**Alpha-1,6-rhamnosyltransferase MigA (migA), Pseudomonas aeruginosa [Q9I5M1]**

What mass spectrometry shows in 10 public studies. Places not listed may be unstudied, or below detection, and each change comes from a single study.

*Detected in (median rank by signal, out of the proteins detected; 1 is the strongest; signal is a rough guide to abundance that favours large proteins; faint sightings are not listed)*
cultured cells (Pseudomonas aeruginosa with Pseudomonas phage WCHPA-P1)  #1200 of 3400 (1 study)
cultured cells (Pseudomonas aeruginosa with Pseudomonas phage phiKZ)  #1200 of 3000 (2 studies, 1100 to 1300)
cultured cells  #1700 of 3500 (6 studies, 1000 to 2600)
intracellular in epithelial cells (Pseudomonas aeruginosa with Homo sapiens)  #2500 of 4200 (1 study)

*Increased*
oxaborole-resistant mutant 5 vs wild type, in Pseudomonas aeruginosa cultured in LB medium to early stationary phase: 1.6× (n=4)
oxaborole-resistant mutant 7 vs wild type, in Pseudomonas aeruginosa cultured in LB medium to early stationary phase: 1.9× (n=4)
oxaborole-resistant mutant 10 vs wild type, in Pseudomonas aeruginosa cultured in LB medium to early stationary phase: 2.4× (n=4)
oxaborole-resistant mutant 11 vs wild type, in Pseudomonas aeruginosa cultured in LB medium to early stationary phase: 2.4× (n=4)
nutrient-replete growth vs 48 h nitrogen starvation, in Pseudomonas aeruginosa UCBPP-PA14 cells in MOPS minimal medium: 9.4× (n=4)